## Oxysterol-binding protein-related protein 6 (Osbpl6) in Mus musculus

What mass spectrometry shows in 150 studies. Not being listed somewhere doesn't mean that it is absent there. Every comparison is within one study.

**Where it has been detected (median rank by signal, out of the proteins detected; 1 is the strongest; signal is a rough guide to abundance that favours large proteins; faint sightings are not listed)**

thalamus: no. 1800 of 8800 (1 study)
midbrain: no. 1900 of 5100 (1 study)
alveolar type 2 cells: no. 1700 of 3700 (1 study)
cortical astrocytes: no. 2400 of 6500 (1 study)
cortical neurons (Mus musculus with West Nile virus): no. 2100 of 4800 (1 study)
hippocampal graft (Homo sapiens with Mus musculus): no. 2700 of 7600 (1 study)
prefrontal cortex: no. 2500 of 6200 (3 studies, 2400 to 2600)
cerebellum: no. 2500 of 6000 (7 studies, 1400 to 3200)
cerebral cortex: no. 2600 of 6300 (11 studies, middle half 2100 to 2900)
cortical neurons: no. 2500 of 5900 (4 studies, 940 to 4400)
lung: no. 2600 of 6300 (15 studies, middle half 2300 to 3500)
brain: no. 2600 of 6000 (27 studies, middle half 2100 to 3300)
kidney: no. 2600 of 5800 (15 studies, middle half 2400 to 3100)
gastrocnemius muscle: no. 2400 of 4700 (2 studies, 2200 to 2600)
hippocampus: no. 2500 of 5100 (22 studies, middle half 2200 to 3000)
frontal cortex: no. 2600 of 5400 (2 studies, 2500 to 2800)
striatum: no. 2800 of 6100 (6 studies, 1700 to 4300)
corpus callosum: no. 2700 of 5100 (2 studies, 2300 to 3000)
heart: no. 2900 of 5900 (3 studies, 1900 to 3000)
olfactory bulb: no. 2700 of 5200 (2 studies, 2300 to 3100)
quadriceps muscle: no. 2600 of 4700 (2 studies, 2400 to 2800)
intestine: no. 2600 of 4500 (3 studies, 1600 to 4600)
hypothalamus: no. 3100 of 6300 (5 studies, 2500 to 4800)
spinal cord neural stem cells: no. 2900 of 5400 (1 study)
hippocampal neurons: no. 3400 of 7300 (2 studies, 3100 to 3700)
cortico-hippocampal neurons: no. 2500 of 3800 (1 study)
NSC-34 cells: no. 3200 of 6300 (1 study)
muscle: no. 2400 of 3500 (1 study)
mixed forebrain culture: no. 2300 of 3300 (1 study)
nucleus accumbens: no. 3000 of 5400 (1 study)
dorsal root ganglion: no. 3900 of 8800 (2 studies, 3500 to 4300)
dentate gyrus: no. 2900 of 4700 (1 study)
mini-oocytes: no. 3400 of 6000 (1 study)
sciatic nerve: no. 3600 of 6400 (3 studies, 1900 to 4700)
kidney tubules: no. 3600 of 6100 (2 studies, 3100 to 4000)
neural retina: no. 3700 of 6200 (2 studies, 2900 to 4400)
posterior presomitic mesoderm: no. 4200 of 7800 (1 study)
spinal cord stem cell cultures: no. 4200 of 7700 (1 study)
primary neurons: no. 4600 of 9200 (1 study)
retina: no. 4200 of 7300 (3 studies, 2000 to 5200)
lung tumor: no. 3900 of 5500 (1 study)
small cell lung cancer cells: no. 4000 of 5700 (1 study)
embryonic fibroblasts: no. 4300 of 6700 (2 studies, 4100 to 4500)
small intestine: no. 4400 of 6900 (1 study)
somites: no. 4700 of 7800 (1 study)
skeletal muscle: no. 4200 of 6100 (2 studies, 2500 to 5900)
anterior presomitic mesoderm: no. 4800 of 7800 (1 study)
N9 microglia: no. 4400 of 6300 (1 study)
podocytes: no. 5000 of 7400 (1 study)
glomeruli: no. 6000 of 9700 (1 study)

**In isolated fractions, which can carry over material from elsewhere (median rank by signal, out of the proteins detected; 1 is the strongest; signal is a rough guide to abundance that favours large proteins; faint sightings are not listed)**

cerebral cortex, synaptoneurosomes: no. 1200 of 8600 (1 study)
gastrocnemius muscle, soluble fraction: no. 1000 of 4300 (1 study)
hippocampus, cytosol: no. 1700 of 7800 (1 study)
cerebral cortex, cytosol: no. 1900 of 8200 (1 study)

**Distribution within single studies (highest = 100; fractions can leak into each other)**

kidney 100, brain 94, liver 33
kidney 100, brain 79, liver 21
lung 100, kidney 94, brain 88, skeletal muscle 60, down to large intestine 19
dorsal spinal cord 100, dorsal root ganglion 66, sciatic nerve 57

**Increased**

mouse EPP2 pancreatic cancer cells with doxycycline-induced Cas9; Elp3 knockout vs control, both DMSO: 1.6-fold (n=5)
mouse EPP2 pancreatic cancer cells with doxycycline-induced Cas9; 50 nM rapamycin (40 h) vs DMSO in control cells: 1.8-fold (n=5)
mouse EPP2 pancreatic cancer cells with doxycycline-induced Cas9; Ctu1 knockout vs control, both with 50 nM rapamycin: 1.8-fold (n=5)
mouse EPP2 pancreatic cancer cells with doxycycline-induced Cas9; Elp3 knockout vs control, both with 50 nM rapamycin: 1.8-fold (n=5); this study has 2 more such comparisons
kidney of C57BL/6J mice; 4 weeks vs 1 week of age: 1.9-fold (n=10)
neural retina of mice at postnatal day 18; rd10 (vehicle-treated) vs normal C57BL/6J: 1.7-fold (n=4)
subcutaneous white adipose tissue of male C57BL/6J mice; cold (5 °C) vs thermoneutral (30 °C), 3 weeks: 3.4-fold (n=5)

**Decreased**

EpCAM+ colonic epithelial cells sorted from distal colon of C57BL/6 mice; wild-type C. rodentium-attached cells (6 dpi) vs uninfected: 2.2-fold (n=3)
EpCAM+ colonic epithelial cells sorted from distal colon of C57BL/6 mice; CRM12 C. rodentium-attached cells (6 dpi) vs uninfected: 1.7-fold (n=3)
heart tissue of mice; heterozygous Chchd10 mutant knock-in vs wild type: 1.4-fold (n=4)
NP-40 soluble fraction of left ventricles of 14-17 week old mice; Rbm20 knockout vs wild type: 1.4-fold (n=4)
intestinal epithelial cells isolated from the colon of mice; wild-type Citrobacter rodentium infection vs uninfected: 2.2-fold (n=2)
kidney of adult mice; unilateral ureteral obstruction vs sham operation: quantified only in Sham (n=5)
lung tissue of mice; bleomycin-induced fibrosis at day 28 vs healthy day 0: 1.5-fold (n=4)
lung of adult C57BL/6J mice; bleomycin (21 days) vs PBS, in wild type: 1.4-fold (n=3)
allograft tumors of mouse melanoma cells grown in C57BL/6 mice; Ndufs4 knockout vs non-targeting control: 1.5-fold (n=4)
oocytes isolated from mouse ovaries; postnatal day 5 vs day 2: quantified only in P2 (n=6)
retina of Oat mutant mouse line; Oat knockout vs heterozygous: 1.8-fold (n=4)
right ventricle of mice; Pkp2 conditional knockout vs control: 1.4-fold (n=5)
sciatic nerve of 4-week-old female mice; spared nerve injury vs sham surgery, 14 days after: 1.6-fold (n=5)
skeletal muscle of C57BL/6N mice; CAG-TFAM overexpression vs control: 3.4-fold (n=4)

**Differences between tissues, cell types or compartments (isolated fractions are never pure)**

Mus musculus; liver vs brain: 2.8-fold lower (n=2)
Mus musculus; liver vs brain: 3.7-fold lower (n=2)

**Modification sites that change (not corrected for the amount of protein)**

S190 phosphorylation (Q8BXR9): cultured hippocampal neurons from mouse embryos (DIV21); high KCl (56 mM, 5 min) vs low KCl (5.6 mM, 5 min): 1.7-fold lower (n=4)
S35 phosphorylation (Q8BXR9): cortex of 4-6 week-old mice; TrkC D240A;D242A knock-in vs wild type: 1.5-fold higher (n=4)
S9 phosphorylation (Q8BXR9): cultured hippocampal neurons from mouse embryos (DIV21); high KCl (56 mM, 5 min) vs low KCl (5.6 mM, 5 min): 2.9-fold lower (n=4)
T16 phosphorylation (Q8BXR9): cultured hippocampal neurons from mouse embryos (DIV21); high KCl (56 mM, 5 min) vs low KCl (5.6 mM, 5 min): 3.1-fold lower (n=4)